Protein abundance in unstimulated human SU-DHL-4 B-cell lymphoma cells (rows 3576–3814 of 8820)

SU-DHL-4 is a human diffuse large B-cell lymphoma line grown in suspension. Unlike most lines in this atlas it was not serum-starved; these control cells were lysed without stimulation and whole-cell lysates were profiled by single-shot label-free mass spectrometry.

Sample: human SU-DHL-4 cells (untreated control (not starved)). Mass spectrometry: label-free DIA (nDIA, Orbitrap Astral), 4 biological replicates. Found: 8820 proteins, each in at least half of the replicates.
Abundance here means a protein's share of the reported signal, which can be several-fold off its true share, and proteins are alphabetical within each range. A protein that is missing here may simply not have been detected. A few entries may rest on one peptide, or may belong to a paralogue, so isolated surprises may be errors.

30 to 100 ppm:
- ABCC4
- ABRAXAS2
- ABT1
- ACOT1
- ALG2
- ALG6
- ALG8
- ANAPC5
- ANK2
- ARIH1
- ARRDC1
- ASAP1
- ATL2
- ATXN2
- AUP1
- AURKAIP1
- BAK1
- BCR
- BRD7
- BTAF1
- C10orf67
- CARMIL1
- CD180
- CD72
- CD74
- CD84
- CENPF
- CHURC1
- CMTR1
- CNOT11
- COQ8A
- CPM
- CSNK1E
- CTDP1
- DCTN5
- DCUN1D5
- DHRS4
- DHX38
- DNAAF10
- EBF1
- ECSIT
- ELP4
- EMC7
- EMC8
- ERC1
- ERI3
- EXOSC1
- FAM136A
- FBXO22
- FGFR1OP2
- FLI1
- FLNB
- FMC1
- FTO
- GIT2
- GNL2
- GRN
- HAX1
- HEATR3
- HECTD1
- HPF1
- IFITM3
- IKBKB
- INTS15
- INTS2
- INTS4
- IPO8
- IRF2BP1
- ITSN1
- KIF23
- KLC3
- KRT18
- LBH
- LCLAT1
- LGALS9B
- LRCH4
- MBD1
- MED14
- MICAL3
- MORC2
- MRM1
- MRPL13
- MRPL28
- MRPS11
- MRPS5
- MTHFR
- NCKIPSD
- NDE1
- NPTN
- NQO2
- NSMCE1
- NUF2
- NUGGC
- NUP42
- PFKFB4
- PINX1
- PIP4K2A
- PML
- POLR1F
- POLR3C
- PPCDC
- PRKAG2
- PRKCA
- PSAP
- PTPN9
- RANGRF
- RAPGEF2
- RASA1
- RBM19
- RBM6
- RBM7
- RCOR3
- REPS1
- RTF2
- SCFD2
- SEC24A
- SEL1L
- SEPTIN1
- SETX
- SKA3
- SLU7
- SMC6
- SNX29
- SOS1
- SPC25
- STAM2
- SUZ12
- TAP2
- TASOR
- TGOLN2
- THBS1
- TIMM10
- TONSL
- TOR1AIP2
- TPMT
- TRIM26
- TTC27
- TUBB8
- UQCC1
- USP34
- VPS28
- VPS33B
- WAPL
- ZC3H7B
- ZC3HC1
- ZFYVE19
- ZNF318

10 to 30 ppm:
- ABCB10
- AFDN
- ANAPC2
- ARHGAP35
- BAZ1A
- BCKDHB
- C17orf75
- CAMK1
- CCDC88C
- CEP43
- CERT1
- CREBBP
- CRNKL1
- CRTAP
- CSNK1D
- CTCF
- CYBC1
- DAPP1
- DDX19B
- EML2
- FAM120C
- FDX1
- FMNL2
- FTSJ1
- GEMIN6
- GOLGA3
- GOLGB1
- GPR107
- HAUS4
- HDHD3
- HELZ
- ICAM2
- INF2
- INTS5
- ISCA2
- LRRTM3
- MBLAC2
- MCAT
- MED15
- MEF2D
- MIPEP
- MKRN2
- MOB3A
- MPG
- MPI
- MPZL1
- MRPS33
- MRPS6
- MTFP1
- NAT1
- NFKBIB
- PATL1
- PDE2A
- PHF8
- PIK3AP1
- PRKAA2
- PRKCB
- PTP4A2
- QTRT2
- RANBP9
- RAP2C
- RAPGEF6
- RARS2
- RBM15B
- RECQL5
- RFX5
- RPF1
- RPP38
- RPS6KA2
- RRP8
- RSRC1
- SERPINH1
- SLC7A6
- SLX9
- SMC5
- SPAST
- STXBP1
- TACC1
- TATDN1
- TBC1D22A
- TBC1D9B
- THADA
- TTF2
- UNG
- UTP11
- VPS37A
- VPS53
- WDR41
- WDR55
- WDR91
- XAB2
- YEATS4